# Lysosome immunoprecipitation from mouse embryonic fibroblasts: TMEM192-3xHA bait versus TMEM192-2xFlag background control

Intact lysosomes were captured from mouse embryonic fibroblasts with anti-HA magnetic beads, using cells that express the lysosomal membrane protein TMEM192 fused to a 3xHA tag. These cells carry a doxycycline-inducible Cas9 and a control guide RNA, and Cas9 was induced before harvest. The background control consists of cells expressing TMEM192 with a 2xFlag tag, which the anti-HA beads should not bind, processed the same way. Comparing the two shows which proteins are specifically co-purified with lysosomes rather than sticking to the beads.

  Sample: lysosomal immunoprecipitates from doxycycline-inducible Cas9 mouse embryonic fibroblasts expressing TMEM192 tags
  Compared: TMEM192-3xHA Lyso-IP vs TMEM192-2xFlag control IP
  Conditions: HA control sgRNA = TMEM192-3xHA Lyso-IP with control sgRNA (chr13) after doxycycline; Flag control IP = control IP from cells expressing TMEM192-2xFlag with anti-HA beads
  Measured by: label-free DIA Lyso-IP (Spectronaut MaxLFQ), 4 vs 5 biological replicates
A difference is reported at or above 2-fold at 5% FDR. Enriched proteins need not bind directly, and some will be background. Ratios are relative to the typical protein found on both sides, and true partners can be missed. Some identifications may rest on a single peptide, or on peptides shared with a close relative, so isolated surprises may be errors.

Of 5580 proteins compared, 99 were enriched.

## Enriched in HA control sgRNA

| gene | protein | fold change | replicates agreeing |
| --- | --- | --- | --- |
| Ctsc | Dipeptidyl peptidase 1 | 9.6× | 4/4 |
| P2rx4 | P2X purinoceptor 4 | 7.7× | 4/4 |
| Pttg1ip | Pituitary tumor-transforming gene 1 protein-interacting protein | 6.3× | 4/4 |
| Tmem175 | Endosomal/lysosomal proton channel TMEM175 | 6.2× | 4/4 |
| Mfsd1 | Lysosomal dipeptide transporter MFSD1 | 6.1× | 4/4 |
| Neu1 | Sialidase-1 | 5.9× | 4/4 |
| Gns | N-acetylglucosamine-6-sulfatase | 5.3× | 4/4 |
| Gusb | Beta-glucuronidase | 5.1× | 4/4 |
| Acp2 | Lysosomal acid phosphatase | 5.1× | 4/4 |
| Ctsb | Cathepsin B | 5× | 4/4 |
| Slc15a4 | Solute carrier family 15 member 4 | 4.8× | 4/4 |
| Epdr1 | Mammalian ependymin-related protein 1 | 4.8× | 4/4 |
| Arsk | Arylsulfatase K | 4.8× | 4/4 |
| Tpp1 | Tripeptidyl-peptidase 1 | 4.8× | 4/4 |
| Gaa | Lysosomal alpha-glucosidase | 4.7× | 4/4 |
| Ctsz | Cathepsin Z | 4.7× | 4/4 |
| Spns1 | Protein spinster homolog 1 | 4.6× | 4/4 |
| Galns | N-acetylgalactosamine-6-sulfatase | 4.6× | 4/4 |
| Prcp | Lysosomal Pro-X carboxypeptidase | 4.6× | 4/4 |
| Dpp7 | Dipeptidyl peptidase 2 | 4.6× | 4/4 |
| Cd63 | CD63 antigen | 4.5× | 4/4 |
| Cln5 | Bis(monoacylglycero)phosphate synthase CLN5 | 4.5× | 4/4 |
| Npc2 | NPC intracellular cholesterol transporter 2 | 4.5× | 4/4 |
| Man2b2 | Epididymis-specific alpha-mannosidase | 4.5× | 4/4 |
| Lamp1 | Lysosome-associated membrane glycoprotein 1 | 4.5× | 4/4 |
| Ctsa | Lysosomal protective protein | 4.4× | 4/4 |
| Gla | Alpha-galactosidase A | 4.3× | 4/4 |
| Naga | Alpha-N-acetylgalactosaminidase | 4.3× | 4/4 |
| Hexb | Beta-hexosaminidase subunit beta | 4.3× | 4/4 |
| Fuca1 | Tissue alpha-L-fucosidase | 4.3× | 4/4 |
| Slc35f6 | Solute carrier family 35 member F6 | 4.3× | 4/4 |
| Fuca2 | Plasma alpha-L-fucosidase | 4.2× | 4/4 |
| Glmp | Glycosylated lysosomal membrane protein | 4.2× | 4/4 |
| Lamp2 | Lysosome-associated membrane glycoprotein 2 | 4.1× | 4/4 |
| Enpp5 | Ectonucleotide pyrophosphatase/phosphodiesterase family member 5 | 4.1× | 4/4 |
| Arsb | Arylsulfatase B | 4.1× | 4/4 |
| Pla2g15 | Lysosomal phospholipase A and acyltransferase | 4× | 4/4 |
| Clcn7 | H(+)/Cl(-) exchange transporter 7 | 4× | 4/4 |
| Ftl1 | Ferritin light chain 1 | 4× | 4/4 |
| Lgmn | Legumain | 4× | 4/4 |
| Gm2a | Ganglioside GM2 activator | 4× | 4/4 |
| Rnaset2a/Rnaset2b | Ribonuclease T2-A | 4× | 4/4 |
| Scpep1 | Retinoid-inducible serine carboxypeptidase | 3.9× | 4/4 |
| Cpq | Carboxypeptidase Q | 3.9× | 4/4 |
| Pld3 | 5'-3' exonuclease PLD3 | 3.9× | 4/4 |
| Man2b1 | Lysosomal alpha-mannosidase | 3.8× | 4/4 |
| Tspan6 | Tetraspanin-6 | 3.8× | 4/4 |
| ENSEMBL:ENSBTAP00000007350 | taurus) similar to Complement C4-A precursor | 3.8× | 4/4 |
| Fth1 | Ferritin heavy chain | 3.8× | 4/4 |
| Scarb2 | Lysosome membrane protein 2 | 3.7× | 4/4 |
| Ctsd | Cathepsin D | 3.7× | 4/4 |
| Galc | Galactocerebrosidase | 3.6× | 4/4 |
| Pip4p2 | Type 2 phosphatidylinositol 4,5-bisphosphate 4-phosphatase | 3.6× | 4/4 |
| Lamtor4 | Ragulator complex protein LAMTOR4 | 3.6× | 4/4 |
| Npc1 | NPC intracellular cholesterol transporter 1 | 3.6× | 4/4 |
| Lamtor1 | Ragulator complex protein LAMTOR1 | 3.6× | 4/4 |
| FRRS1 | Ferric-chelate reductase 1 | 3.5× | 4/4 |
| Rnf13 | E3 ubiquitin-protein ligase RNF13 | 3.5× | 4/4 |
| Dnase2 | Deoxyribonuclease-2-alpha | 3.4× | 4/4 |
| Niban1 | Protein Niban 1 | 3.4× | 4/4 |
| Aga | N(4)-(beta-N-acetylglucosaminyl)-L-asparaginase | 3.3× | 4/4 |
| Nhlrc3 | NHL repeat-containing protein 3 | 3.3× | 4/4 |
| Plbd2 | Putative phospholipase B-like 2 | 3.2× | 4/4 |
| Arsa | Arylsulfatase A | 3.2× | 4/4 |
| Sgsh | Heparan N-sulfatase | 3.2× | 4/4 |
| Asah1 | Acid ceramidase | 3.2× | 4/4 |
| Lamtor3 | Ragulator complex protein LAMTOR3 | 3.1× | 4/4 |
| Stard3nl | STARD3 N-terminal-like protein | 3.1× | 4/4 |
| Slc7a2 | Cationic amino acid transporter 2 | 3.1× | 4/4 |
| Lamtor5 | Ragulator complex protein LAMTOR5 | 3× | 4/4 |
| Gba1 | Lysosomal acid glucosylceramidase | 3× | 4/4 |
| Psap | Prosaposin | 3× | 4/4 |
| Glb1 | Beta-galactosidase | 2.9× | 4/4 |
| Ccz1 | Vacuolar fusion protein CCZ1 homolog | 2.8× | 4/4 |
| Slc49a4 | Solute carrier family 49 member 4 | 2.8× | 4/4 |
| Tmem106b | Transmembrane protein 106B | 2.8× | 4/4 |
| Rptor | Regulatory-associated protein of mTOR | 2.7× | 4/4 |
| ENSEMBL:ENSBTAP00000023055 | taurus) 68 kDa protein | 2.7× | 4/4 |
| Aldh1l2 | Mitochondrial 10-formyltetrahydrofolate dehydrogenase | 2.7× | 4/4 |
| Mfge8 | Lactadherin | 2.7× | 4/4 |
| Arl8b | ADP-ribosylation factor-like protein 8B | 2.7× | 4/4 |
| Lipa | Lysosomal acid lipase/cholesteryl ester hydrolase | 2.5× | 4/4 |
| Naglu | Alpha-N-acetylglucosaminidase | 2.5× | 4/4 |
| Grb10 | Growth factor receptor-bound protein 10 | 2.5× | 4/4 |
| Adgrg6 | Adhesion G-protein coupled receptor G6 | 2.4× | 4/4 |
| Naaa | N-acylethanolamine-hydrolyzing acid amidase | 2.3× | 4/4 |
| Stx8 | Syntaxin-8 | 2.3× | 4/4 |
| Hgsnat | Heparan-alpha-glucosaminide N-acetyltransferase | 2.3× | 4/4 |
| Borcs5 | BLOC-1-related complex subunit 5 | 2.2× | 4/4 |
| Snx16 | Sorting nexin-16 | 2.2× | 4/4 |
| Nt5e | 5'-nucleotidase | 2.2× | 4/4 |
| Vti1b | Vesicle transport through interaction with t-SNAREs homolog 1B | 2.2× | 4/4 |
| Ctsl | Procathepsin L | 2.2× | 4/4 |
| Pawr | PRKC apoptosis WT1 regulator protein | 2.1× | 4/4 |
| Tcirg1 | V-type proton ATPase subunit a | 2.1× | 4/4 |
| Nisch | Nischarin | 2.1× | 4/4 |
| Thbs1 | Thrombospondin-1 | 2× | 4/4 |
| Flot1 | Flotillin-1 | 2× | 4/4 |
| Rab9a | Ras-related protein Rab-9A | 2× | 4/4 |

The most enriched proteins are lysosomal lumenal hydrolases, including cathepsins B, C, Z and L, tripeptidyl-peptidase 1, glycosidases and sulfatases, together with lysosomal membrane proteins such as Lamp1, CD63, the proton channel TMEM175 and the transporters MFSD1, SLC15A4 and spinster homolog 1. Ferritin light chain is also enriched, which fits the known delivery of ferritin to lysosomes for degradation. The values express enrichment over a bead-background control, not absolute abundance within lysosomes.